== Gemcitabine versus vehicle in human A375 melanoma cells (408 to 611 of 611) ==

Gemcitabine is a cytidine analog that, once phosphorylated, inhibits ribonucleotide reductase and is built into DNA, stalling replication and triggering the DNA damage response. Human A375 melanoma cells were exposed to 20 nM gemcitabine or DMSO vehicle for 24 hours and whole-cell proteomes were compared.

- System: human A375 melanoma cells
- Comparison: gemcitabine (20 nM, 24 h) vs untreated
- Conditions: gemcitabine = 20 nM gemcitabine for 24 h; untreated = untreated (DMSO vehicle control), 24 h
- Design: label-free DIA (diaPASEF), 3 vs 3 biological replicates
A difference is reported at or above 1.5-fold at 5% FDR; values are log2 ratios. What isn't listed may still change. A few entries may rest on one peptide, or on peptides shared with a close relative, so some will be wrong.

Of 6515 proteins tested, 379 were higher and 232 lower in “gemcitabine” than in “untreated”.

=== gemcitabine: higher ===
TMEM179B [Q7Z7N9]: +0.7, 3/3 agree; SIX1 [Q15475]: +0.7, 3/3 agree; NCKAP5L [Q9HCH0]: +0.7, 3/3 agree; BLM [P54132]: +0.7, 3/3 agree; ASB6 [Q9NWX5]: +0.7, 3/3 agree; BUD31 [P41223]: +0.7, 3/3 agree; TIMP1 [P01033]: +0.7, 3/3 agree; AAMDC [Q9H7C9]: +0.7, 3/3 agree; DLGAP1 [O14490]: +0.7, 3/3 agree; PDCD4 [Q53EL6]: +0.7, 3/3 agree; DNAJB6 [O75190]: +0.7, 3/3 agree; ANKRD13B [Q86YJ7]: +0.7, 3/3 agree; ZNF346 [Q9UL40]: +0.7, 3/3 agree; PHACTR2 [O75167]: +0.7, 3/3 agree; SYNPO [Q8N3V7]: +0.7, 3/3 agree; SRSF8 [Q9BRL6]: +0.7, 3/3 agree; LSM12 [Q3MHD2]: +0.7, 3/3 agree; MCFD2 [Q8NI22]: +0.7, 3/3 agree; SUPT7L [O94864]: +0.7, 3/3 agree; ATOX1 [O00244]: +0.7, 3/3 agree; FOXO1 [Q12778]: +0.7, 3/3 agree; MMS22L [Q6ZRQ5]: +0.7, 3/3 agree; RCN1 [Q15293]: +0.7, 3/3 agree; DDB2 [Q92466]: +0.7, 3/3 agree; LIMS1 [P48059]: +0.7, 3/3 agree; AASDHPPT [Q9NRN7]: +0.7, 3/3 agree.
PLD3 [Q8IV08]: +0.7, 3/3 agree; DNAJC17 [Q9NVM6]: +0.7, 3/3 agree; ZMIZ1 [Q9ULJ6]: +0.7, 3/3 agree; IFITM3 [Q01628]: +0.7, 3/3 agree; BORCS7 [Q96B45]: +0.7, 3/3 agree; PIN1 [Q13526]: +0.7, 3/3 agree; PPT2 [Q9UMR5]: +0.7, 3/3 agree; LYPLAL1 [Q5VWZ2]: +0.7, 3/3 agree; FKBP9 [O95302]: +0.7, 3/3 agree; UBAC1 [Q9BSL1]: +0.7, 3/3 agree; TPBG [Q13641]: +0.7, 3/3 agree; RBM42 [Q9BTD8]: +0.7, 3/3 agree; CAPS [Q13938]: +0.7, 3/3 agree; KIF27 [Q86VH2]: +0.7, 3/3 agree; TACO1 [Q9BSH4]: +0.7, 3/3 agree; PTK7 [Q13308]: +0.7, 3/3 agree; LIN28A [Q9H9Z2]: +0.7, 3/3 agree; NRBF2 [Q96F24]: +0.7, 3/3 agree; SKA3 [Q8IX90]: +0.7, 3/3 agree; NECTIN1 [Q15223]: +0.7, 3/3 agree; MPST [P25325]: +0.7, 3/3 agree; BRCA1 [P38398]: +0.7, 3/3 agree; DCTPP1 [Q9H773]: +0.7, 3/3 agree; TNRC6B [Q9UPQ9]: +0.7, 3/3 agree; GRWD1 [Q9BQ67]: +0.7, 3/3 agree; HLA-B [P01889]: +0.7, 3/3 agree.
CCDC117 [Q8IWD4]: +0.7, 3/3 agree; DAXX [Q9UER7]: +0.7, 3/3 agree; FKBP3 [Q00688]: +0.7, 3/3 agree; TIMM8B [Q9Y5J9]: +0.7, 3/3 agree; BSDC1 [Q9NW68]: +0.7, 3/3 agree; RABIF [P47224]: +0.7, 3/3 agree; CALR [P27797]: +0.7, 3/3 agree; FNBP1L [Q5T0N5]: +0.7, 3/3 agree; NHERF1 [O14745]: +0.7, 3/3 agree; S100A13 [Q99584]: +0.7, 3/3 agree; HEXIM2 [Q96MH2]: +0.7, 3/3 agree; CDCA8 [Q53HL2]: +0.7, 3/3 agree; ZNF740 [Q8NDX6]: +0.7, 3/3 agree; NECTIN3 [Q9NQS3]: +0.7, 3/3 agree; SELENOH [Q8IZQ5]: +0.7, 3/3 agree; PHPT1 [Q9NRX4]: +0.7, 3/3 agree; LIMCH1 [Q9UPQ0]: +0.7, 3/3 agree; TTF2 [Q9UNY4]: +0.7, 3/3 agree; NDUFA5 [Q16718]: +0.7, 3/3 agree; PODXL [O00592]: +0.7, 3/3 agree; LPXN [O60711]: +0.7, 3/3 agree; GINS4 [Q9BRT9]: +0.7, 3/3 agree; ATP6V1F [Q16864]: +0.7, 3/3 agree; IGFBP4 [P22692]: +0.7, 3/3 agree; NT5C [Q8TCD5]: +0.7, 3/3 agree; FOXO3 [O43524]: +0.7, 3/3 agree.
CSRP1 [P21291]: +0.7, 3/3 agree; COA6 [Q5JTJ3]: +0.7, 3/3 agree; PROSER3 [Q2NL68]: +0.7, 3/3 agree; CELSR1 [Q9NYQ6]: +0.7, 3/3 agree; PPP1R11 [O60927]: +0.7, 3/3 agree; PHF10 [Q8WUB8]: +0.7, 3/3 agree; RCOR2 [Q8IZ40]: +0.7, 3/3 agree; RPL34 [P49207]: +0.7, 3/3 agree; RNASET2 [O00584]: +0.6, 3/3 agree; MAGED2 [Q9UNF1]: +0.6, 3/3 agree; EFHD1 [Q9BUP0]: +0.6, 3/3 agree; BST1 [Q10588]: +0.6, 3/3 agree; HDGF [P51858]: +0.6, 3/3 agree; RPS6 [P62753]: +0.6, 3/3 agree; CNBP [P62633]: +0.6, 3/3 agree; SV2A [Q7L0J3]: +0.6, 3/3 agree; GLA [P06280]: +0.6, 3/3 agree; LMCD1 [Q9NZU5]: +0.6, 3/3 agree; MPHOSPH10 [O00566]: +0.6, 3/3 agree; NDUFS4 [O43181]: +0.6, 3/3 agree; SNX15 [Q9NRS6]: +0.6, 3/3 agree; CALU [O43852]: +0.6, 3/3 agree; CCDC50 [Q8IVM0]: +0.6, 3/3 agree; CBX1 [P83916]: +0.6, 3/3 agree; CHCHD7 [Q9BUK0]: +0.6, 3/3 agree; PRKCSH [P14314]: +0.6, 3/3 agree.
HAUS8 [Q9BT25]: +0.6, 3/3 agree; BID [P55957]: +0.6, 3/3 agree; MRPS28 [Q9Y2Q9]: +0.6, 3/3 agree; BSG [P35613]: +0.6, 3/3 agree; RHOB [P62745]: +0.6, 3/3 agree; UBFD1 [O14562]: +0.6, 3/3 agree; MYO9A [B2RTY4]: +0.6, 3/3 agree; APOBEC3G [Q9HC16]: +0.6, 3/3 agree; EMB [Q6PCB8]: +0.6, 3/3 agree; ACBD7 [Q8N6N7]: +0.6, 3/3 agree; TMEM248 [Q9NWD8]: +0.6, 3/3 agree; SYF2 [O95926]: +0.6, 3/3 agree; FEN1 [P39748]: +0.6, 3/3 agree; SEC61B [P60468]: +0.6, 3/3 agree; HMGB1 [P09429]: +0.6, 3/3 agree; TNRC6C [Q9HCJ0]: +0.6, 3/3 agree; SRSF5 [Q13243]: +0.6, 3/3 agree; HAUS1 [Q96CS2]: +0.6, 3/3 agree; ACBD5 [Q5T8D3]: +0.6, 3/3 agree; RCN2 [Q14257]: +0.6, 3/3 agree; MYO5B [Q9ULV0]: +0.6, 3/3 agree; PRKAB1 [Q9Y478]: +0.6, 3/3 agree; ZNF330 [Q9Y3S2]: +0.6, 3/3 agree; PNPO [Q9NVS9]: +0.6, 3/3 agree; POLR3K [Q9Y2Y1]: +0.6, 3/3 agree; BAD [Q92934]: +0.6, 3/3 agree.
CADM4 [Q8NFZ8]: +0.6, 3/3 agree; FUS [P35637]: +0.6, 3/3 agree; SORBS2 [O94875]: +0.6, 3/3 agree; NDUFB8 [O95169]: +0.6, 3/3 agree; CLTB [P09497]: +0.6, 3/3 agree; THYN1 [Q9P016]: +0.6, 3/3 agree; RAN [P62826]: +0.6, 3/3 agree; GORAB [Q5T7V8]: +0.6, 3/3 agree; BAG2 [O95816]: +0.6, 3/3 agree; GOPC [Q9HD26]: +0.6, 3/3 agree; MAPRE1 [Q15691]: +0.6, 3/3 agree; PSMD7 [P51665]: +0.6, 3/3 agree; BCAP29 [Q9UHQ4]: +0.6, 3/3 agree; FAM162A [Q96A26]: +0.6, 3/3 agree; RNASEH1 [O60930]: +0.6, 3/3 agree; TOR1AIP2 [Q8NFQ8]: +0.6, 3/3 agree; FBXL12 [Q9NXK8]: +0.6, 2/2 agree; PACSIN2 [Q9UNF0]: +0.6, 3/3 agree; IRF2BP2 [Q7Z5L9]: +0.6, 3/3 agree; CYB5B [O43169]: +0.6, 3/3 agree; RILPL1 [Q5EBL4]: +0.6, 3/3 agree; RPE [Q96AT9]: +0.6, 3/3 agree; REXO4 [Q9GZR2]: +0.6, 3/3 agree; RILPL2 [Q969X0]: +0.6, 3/3 agree; SUDS3 [Q9H7L9]: +0.6, 3/3 agree; LSM2 [Q9Y333]: +0.6, 3/3 agree.
SEMA3C [Q99985]: +0.6, 3/3 agree; CD55 [P08174]: +0.6, 3/3 agree; MBD3 [O95983]: +0.6, 3/3 agree; CNOT9 [Q92600]: +0.6, 3/3 agree; ZNF691 [Q5VV52]: +0.6, 3/3 agree; UQCRH [P07919]: +0.6, 3/3 agree; RALB [P11234]: +0.6, 3/3 agree; MLPH [Q9BV36]: +0.6, 3/3 agree; IDH3G [P51553]: +0.6, 3/3 agree; PPIE [Q9UNP9]: +0.6, 3/3 agree; LZTS2 [Q9BRK4]: +0.6, 3/3 agree; MRFAP1 [Q9Y605]: +0.6, 3/3 agree; MISP [Q8IVT2]: +0.6, 3/3 agree; POM121 [Q96HA1]: +0.6, 3/3 agree; MRPL35 [Q9NZE8]: +0.6, 3/3 agree; AKR1C2 [P52895]: +0.6, 3/3 agree; HLA-A [P04439]: +0.6, 3/3 agree; HLA-C [P10321]: +0.6, 3/3 agree; CUEDC2 [Q9H467]: +0.6, 3/3 agree.

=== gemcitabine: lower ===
CDC42BPA [Q5VT25]: -0.6, 3/3 agree; MSTO1 [Q9BUK6]: -0.6, 3/3 agree; HECTD4 [Q9Y4D8]: -0.6, 3/3 agree; RASA1 [P20936]: -0.6, 3/3 agree; CMC4 [P56277]: -0.6, 3/3 agree; RNF111 [Q6ZNA4]: -0.6, 3/3 agree; WDR62 [O43379]: -0.6, 3/3 agree; MTM1 [Q13496]: -0.6, 3/3 agree; OGT [O15294]: -0.6, 3/3 agree; DNAJC24 [Q6P3W2]: -0.6, 3/3 agree; MARS1 [P56192]: -0.6, 3/3 agree; THOC6 [Q86W42]: -0.6, 3/3 agree; L3MBTL2 [Q969R5]: -0.6, 3/3 agree; RPS6KA4 [O75676]: -0.6, 3/3 agree; NARS2 [Q96I59]: -0.6, 3/3 agree; BRAT1 [Q6PJG6]: -0.6, 3/3 agree; RPS6KB2 [Q9UBS0]: -0.6, 3/3 agree; FYCO1 [Q9BQS8]: -0.6, 3/3 agree; TST [Q16762]: -0.6, 2/2 agree; FARSB [Q9NSD9]: -0.6, 3/3 agree; MTCL2 [O94964]: -0.6, 3/3 agree.
MALT1 [Q9UDY8]: -0.6, 3/3 agree; TSEN34 [Q9BSV6]: -0.6, 3/3 agree; COG8 [Q96MW5]: -0.6, 3/3 agree; ATE1 [O95260]: -0.6, 3/3 agree; CEP192 [Q8TEP8]: -0.6, 3/3 agree; TYK2 [P29597]: -0.6, 3/3 agree; POGK [Q9P215]: -0.6, 3/3 agree; RGP1 [Q92546]: -0.6, 3/3 agree.